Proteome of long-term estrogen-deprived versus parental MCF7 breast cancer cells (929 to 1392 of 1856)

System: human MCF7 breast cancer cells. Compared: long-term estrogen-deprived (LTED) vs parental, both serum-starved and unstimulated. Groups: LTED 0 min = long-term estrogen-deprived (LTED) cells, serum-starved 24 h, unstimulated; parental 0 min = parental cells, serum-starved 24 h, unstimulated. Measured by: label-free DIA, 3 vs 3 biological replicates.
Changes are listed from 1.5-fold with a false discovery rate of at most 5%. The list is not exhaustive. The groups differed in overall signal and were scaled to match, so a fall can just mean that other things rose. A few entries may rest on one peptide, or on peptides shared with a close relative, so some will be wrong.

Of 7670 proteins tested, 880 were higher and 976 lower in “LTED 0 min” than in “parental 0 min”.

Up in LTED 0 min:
gene,factor,consistent_replicates
ALG10,2×,2/2
SLC25A13,2×,3/3
GPT2,2×,3/3
SEC61B,2×,3/3
FANCD2,2×,3/3
FBP1,2×,3/3
FKBP3,2×,3/3
ABCD4,2×,3/3
ARSD,2×,3/3
XIAP,2×,3/3
RBPJ,2×,3/3
DALRD3,2×,3/3
LRRFIP2,2×,3/3
PFN2,2×,3/3
MON1B,2×,3/3
ENTR1,2×,3/3
STAG2,2×,3/3
RAB32,2×,3/3
MTM1,2×,3/3
CMC1,2×,3/3
ZYX,2×,3/3
CETN2,2×,3/3
DIP2A,2×,3/3
PDZD8,2×,3/3
SORBS3,2×,3/3
ABCG1,2×,3/3
HEBP2,2×,3/3
PARL,2×,3/3
SRPK2,2×,3/3
DHRS1,2×,3/3
RAB20,2×,3/3
IQGAP2,2×,2/2
GARS1,2×,3/3
ZC3HAV1L,2×,3/3
ATP2B1,2×,3/3
PGD,2×,3/3
TACC3,1.9×,3/3
RAB8B,1.9×,3/3
MAP1S,1.9×,3/3
NEO1,1.9×,3/3
DPY19L1,1.9×,3/3
GNA11,1.9×,3/3
SRXN1,1.9×,3/3
ME1,1.9×,3/3
ANXA3,1.9×,3/3
NRP1,1.9×,3/3
DBN1,1.9×,3/3
QNG1,1.9×,3/3
GNAS,1.9×,3/3
CBR1,1.9×,3/3
FYTTD1,1.9×,3/3
PCTP,1.9×,3/3
ATF1,1.9×,3/3
THUMPD3,1.9×,3/3
ATP6AP2,1.9×,3/3
NKAP,1.9×,3/3
DECR1,1.9×,3/3
B4GALT4,1.9×,3/3
ERG28,1.9×,3/3
MLLT11,1.9×,3/3
SNX14,1.9×,3/3
ACYP2,1.9×,3/3
DAP,1.9×,3/3
SLC12A9,1.9×,3/3
PCIF1,1.9×,3/3
CXorf38,1.9×,3/3
PIP4K2B,1.9×,3/3
PSMG3,1.9×,3/3
CROCC,1.9×,2/2
RPA2,1.9×,3/3
AACS,1.9×,3/3
GON7,1.9×,3/3
NMNAT1,1.9×,3/3
ZNF280D,1.9×,3/3
PTGR2,1.9×,3/3
ARPC1A,1.9×,3/3
CHMP4C,1.9×,3/3
NMRAL1,1.9×,3/3
PRKCZ,1.9×,3/3
BCAP29,1.9×,3/3
PTPN12,1.9×,3/3
TLE5,1.9×,3/3
LYPD3,1.9×,3/3
PRKAG1,1.9×,3/3
PIP4K2C,1.9×,3/3
SYS1,1.9×,3/3
APMAP,1.9×,3/3
PARVA,1.9×,3/3
PARP16,1.9×,3/3
NOVA1,1.8×,3/3
CT83,1.8×,3/3
ARHGAP35,1.8×,3/3
YWHAZ,1.8×,3/3
TRAPPC6B,1.8×,3/3
ZNF768,1.8×,3/3
SERPINB1,1.8×,3/3
MYH9,1.8×,3/3
LRPAP1,1.8×,3/3
ZMYND11,1.8×,3/3
PRIMPOL,1.8×,2/2
RP2,1.8×,3/3
SFN,1.8×,3/3
NR2F6,1.8×,3/3
PEX1,1.8×,3/3
FKBP8,1.8×,3/3
TCEAL1,1.8×,3/3
GLTP,1.8×,3/3
PAWR,1.8×,3/3
RAB4B,1.8×,3/3
MMS22L,1.8×,3/3
SVIP,1.8×,3/3
EPM2AIP1,1.8×,3/3
FOXP1,1.8×,3/3
TBC1D1,1.8×,3/3
TAOK3,1.8×,3/3
RFX7,1.8×,3/3
HMGN4,1.8×,3/3
PCK2,1.8×,3/3
EZR,1.8×,3/3
GMNN,1.8×,3/3
MAGI1,1.8×,3/3
HDGFL3,1.8×,3/3
CCNA2,1.8×,3/3
LAP3,1.8×,3/3
SMAP2,1.8×,3/3
PCLAF,1.8×,3/3
XPNPEP1,1.8×,3/3
GLUD1,1.8×,3/3
TOP2B,1.8×,3/3
MTHFS,1.8×,3/3
WDR59,1.8×,3/3
DSTN,1.8×,3/3
CTDSP1,1.8×,3/3
CD44,1.8×,3/3
UBL4A,1.8×,3/3
NUP42,1.8×,3/3
PSMC3IP,1.8×,3/3
RNF41,1.8×,3/3
FAM169A,1.8×,3/3
ASF1A,1.8×,3/3
PRPS1,1.8×,3/3
DSCC1,1.8×,3/3
MYG1,1.8×,3/3
POTEF,1.8×,3/3
UAP1L1,1.8×,3/3
CENPP,1.8×,3/3
SMARCA2,1.8×,3/3
CDK5RAP3,1.8×,3/3
PSMG4,1.8×,3/3
RACGAP1,1.8×,3/3
PPP1R18,1.8×,3/3
PI4K2B,1.8×,3/3
NECTIN2,1.8×,3/3
DNAJC12,1.8×,3/3
KLC4,1.8×,3/3
HMGN1,1.8×,3/3
DHRSX,1.8×,3/3
NMD3,1.8×,3/3
TMEM223,1.8×,3/3
H1-0,1.8×,3/3
TSPAN15,1.8×,3/3
SYT1,1.8×,3/3
DDAH2,1.8×,3/3
SH3BP4,1.7×,3/3
STX12,1.7×,3/3
MVK,1.7×,3/3
SEC61G,1.7×,3/3
USP33,1.7×,3/3
SQOR,1.7×,3/3
HECTD1,1.7×,3/3
SLC44A2,1.7×,3/3
TXNDC16,1.7×,3/3
GSTT1,1.7×,3/3
STAU2,1.7×,3/3
SDC1,1.7×,3/3
PDAP1,1.7×,3/3
IGFBP4,1.7×,3/3
ITGB4,1.7×,3/3
PHYKPL,1.7×,3/3
DYNLT1,1.7×,3/3
MRI1,1.7×,3/3
RAB24,1.7×,3/3
SEC61A1,1.7×,3/3
CBX2,1.7×,3/3
TSG101,1.7×,3/3
NECAP2,1.7×,3/3
CLIC4,1.7×,3/3
CHP1,1.7×,3/3
BCORL1,1.7×,3/3
CTBP1,1.7×,3/3
LONP1,1.7×,3/3
COA3,1.7×,3/3
FANCI,1.7×,3/3
SKP2,1.7×,3/3
MICOS13,1.7×,3/3
CDC34,1.7×,3/3
RNF113A,1.7×,3/3
PDCL,1.7×,3/3
ERBB2,1.7×,3/3
NDRG1,1.7×,3/3
PRC1,1.7×,3/3
FAM98C,1.7×,3/3
TPX2,1.7×,3/3
STMN1,1.7×,3/3
HSPA1A/HSPA1B,1.7×,3/3
MAN2A2,1.7×,3/3
FOXO3,1.7×,3/3
MICALL1,1.7×,3/3
BCL2L1,1.7×,3/3
PCYT1A,1.7×,3/3
SLC7A6OS,1.7×,3/3
RMND1,1.7×,3/3
DCAKD,1.7×,3/3
TMEM165,1.7×,3/3
RABL3,1.7×,3/3
FMR1,1.7×,3/3
ENO1,1.7×,3/3
NNT,1.7×,3/3
PPP1R7,1.7×,3/3
SCRN1,1.7×,3/3
OTUD6B,1.7×,3/3
ARMT1,1.7×,3/3
TLE3,1.7×,3/3
PACSIN2,1.7×,3/3
ROCK1,1.7×,3/3
AP4M1,1.7×,3/3
AGPAT2,1.7×,3/3
TFG,1.7×,3/3
OXSR1,1.7×,3/3
GBP2,1.7×,3/3
AP5S1,1.7×,3/3
NRDC,1.7×,3/3

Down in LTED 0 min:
gene,factor,consistent_replicates
TCAF1,2×,3/3
NOP2,2×,3/3
MFGE8,2×,3/3
MCFD2,2×,3/3
TAF3,2×,3/3
TGIF1,2×,2/2
TMEM231,2×,2/2
CEBPZ,2×,3/3
POMT1,2×,3/3
PNPLA6,2×,3/3
CLN5,2×,3/3
BLTP2,2×,3/3
PIGO,2×,3/3
PDRG1,2×,3/3
SIK3,1.9×,3/3
USP28,1.9×,3/3
ARK2N,1.9×,3/3
MEAK7,1.9×,3/3
B4GALT3,1.9×,3/3
FASTKD2,1.9×,3/3
ACO1,1.9×,3/3
PPID,1.9×,3/3
FDXR,1.9×,3/3
LGALS1,1.9×,3/3
DCTD,1.9×,3/3
ELMO3,1.9×,3/3
UQCRC2,1.9×,3/3
SLC27A3,1.9×,3/3
IAH1,1.9×,3/3
ITPK1,1.9×,3/3
CHURC1,1.9×,3/3
TST,1.9×,3/3
COX6B1,1.9×,3/3
DHX32,1.9×,3/3
EARS2,1.9×,3/3
HSDL2,1.9×,3/3
DDX47,1.9×,3/3
NDUFAF2,1.9×,3/3
BSG,1.9×,3/3
SPG7,1.9×,3/3
UQCRB,1.9×,3/3
NDUFC1,1.9×,2/2
STOML2,1.9×,3/3
ACAT1,1.9×,3/3
LENG9,1.9×,3/3
PARVB,1.9×,3/3
JADE2,1.9×,3/3
SDC4,1.9×,3/3
PTRHD1,1.9×,3/3
ABCC4,1.9×,3/3
SMAD4,1.9×,3/3
C2orf69,1.9×,2/2
PTK7,1.9×,3/3
CMTR2,1.9×,3/3
PTPRF,1.9×,3/3
FLAD1,1.9×,3/3
E2F3,1.9×,3/3
USP36,1.9×,3/3
MYO9A,1.9×,3/3
MYH14,1.9×,3/3
STAT1,1.9×,3/3
COX5B,1.9×,3/3
ACTR5,1.9×,3/3
DARS2,1.9×,3/3
BUD13,1.9×,3/3
PKP3,1.9×,3/3
NOPCHAP1,1.9×,3/3
FHOD3,1.9×,3/3
GALE,1.9×,3/3
ATAD3B,1.9×,3/3
NARF,1.8×,3/3
EEIG2,1.8×,3/3
JMY,1.8×,3/3
OXA1L,1.8×,3/3
SSH1,1.8×,3/3
GPAT3,1.8×,3/3
ZNF703,1.8×,3/3
MYBBP1A,1.8×,3/3
SUPV3L1,1.8×,3/3
GTF2IRD1,1.8×,2/2
NR2C2AP,1.8×,3/3
ULK1,1.8×,3/3
PTRH1,1.8×,3/3
FECH,1.8×,3/3
NFS1,1.8×,3/3
CSNK1G1,1.8×,3/3
ODR4,1.8×,3/3
XPNPEP3,1.8×,3/3
MTA2,1.8×,3/3
RPS6KB1,1.8×,3/3
ACOX1,1.8×,3/3
ANGEL2,1.8×,3/3
BOLA1,1.8×,3/3
DUSP11,1.8×,3/3
NCOR2,1.8×,3/3
DGKZ,1.8×,3/3
TNIP1,1.8×,3/3
PPAN,1.8×,3/3
ESYT2,1.8×,3/3
POLG2,1.8×,3/3
DECR2,1.8×,3/3
YBX3,1.8×,3/3
PDLIM1,1.8×,3/3
CEP44,1.8×,3/3
PLBD2,1.8×,3/3
PEX13,1.8×,3/3
CEP41,1.8×,3/3
METTL17,1.8×,3/3
NOL11,1.8×,3/3
C6orf136,1.8×,3/3
PTP4A1,1.8×,3/3
ELAC2,1.8×,3/3
AMPD2,1.8×,3/3
GPR108,1.8×,3/3
ERGIC2,1.8×,3/3
PHF21A,1.8×,3/3
VPS36,1.8×,3/3
HEATR1,1.8×,3/3
NHEJ1,1.8×,3/3
PFAS,1.8×,3/3
MICU2,1.8×,3/3
CUTC,1.8×,3/3
DTNA,1.8×,3/3
LYPLAL1,1.8×,3/3
ZFC3H1,1.8×,3/3
PCYOX1,1.8×,3/3
FOCAD,1.8×,3/3
PARD6B,1.8×,3/3
SIL1,1.8×,3/3
MTFMT,1.8×,3/3
HIGD2A,1.8×,3/3
INIP,1.8×,3/3
MEF2D,1.8×,3/3
FXN,1.8×,3/3
TMEM63A,1.8×,3/3
RSRC1,1.8×,3/3
CD81,1.8×,3/3
STRADA,1.8×,2/2
SPDEF,1.8×,3/3
MEMO1,1.8×,3/3
RUSF1,1.8×,3/3
NMNAT3,1.8×,3/3
CRELD2,1.8×,3/3
OTUD4,1.7×,3/3
PNPT1,1.7×,3/3
DNAAF10,1.7×,3/3
CLUH,1.7×,3/3
BRAT1,1.7×,3/3
DDX21,1.7×,3/3
CUX2,1.7×,2/2
AHCYL1,1.7×,3/3
HEATR6,1.7×,3/3
PSAP,1.7×,3/3
POLR3E,1.7×,3/3
WNK1,1.7×,3/3
UPK3BL1/UPK3BL2,1.7×,3/3
NOL6,1.7×,3/3
MBD2,1.7×,3/3
GALNT1,1.7×,3/3
KDM5B,1.7×,3/3
TRIM21,1.7×,2/2
LTA4H,1.7×,3/3
NARS2,1.7×,3/3
USP13,1.7×,3/3
NUDT8,1.7×,3/3
NOA1,1.7×,3/3
HEXA,1.7×,3/3
CARNMT1,1.7×,3/3
SNX5,1.7×,3/3
NRBF2,1.7×,3/3
MAPK8,1.7×,3/3
CD59,1.7×,3/3
UQCRC1,1.7×,3/3
TNKS1BP1,1.7×,3/3
MDH2,1.7×,3/3
MBD3,1.7×,3/3
LRRC42,1.7×,3/3
WWOX,1.7×,3/3
SYAP1,1.7×,3/3
GHITM,1.7×,3/3
HADHA,1.7×,3/3
SCAMP3,1.7×,3/3
CUL1,1.7×,3/3
NECTIN1,1.7×,3/3
TRAP1,1.7×,3/3
HAUS1,1.7×,3/3
NIP7,1.7×,3/3
UTP4,1.7×,3/3
MAVS,1.7×,3/3
ABCB8,1.7×,3/3
TMEM259,1.7×,3/3
GGA1,1.7×,3/3
INTS6,1.7×,3/3
EPHA1,1.7×,3/3
COIL,1.7×,3/3
MRPL41,1.7×,3/3
NADSYN1,1.7×,3/3
MRM3,1.7×,3/3
TMX4,1.7×,3/3
HS1BP3,1.7×,3/3
RNASEH2C,1.7×,3/3
CNNM4,1.7×,3/3
RNF115,1.7×,3/3
PDK2,1.7×,3/3
STX6,1.7×,3/3
NUCB1,1.7×,3/3
WDR75,1.7×,3/3
DCXR,1.7×,3/3
ASDURF,1.7×,3/3
SNX8,1.7×,3/3
LMAN2L,1.7×,3/3
ALDOC,1.7×,3/3
NDUFAF1,1.7×,3/3
RAB17,1.7×,3/3
COQ8A,1.7×,3/3
ISOC1,1.7×,3/3
ITGB5,1.7×,3/3
FDFT1,1.7×,3/3
NUMBL,1.7×,3/3
ANKFY1,1.7×,3/3
SPNS1,1.7×,3/3
TDG,1.7×,3/3
RRP7A,1.7×,3/3
POLA1,1.7×,3/3
TRIM65,1.7×,3/3
MRPS7,1.7×,3/3
ARRB2,1.7×,3/3
POLRMT,1.7×,3/3
QTRT1,1.7×,3/3
SCFD2,1.7×,3/3
IFIT5,1.7×,3/3
NUDT16L1,1.7×,3/3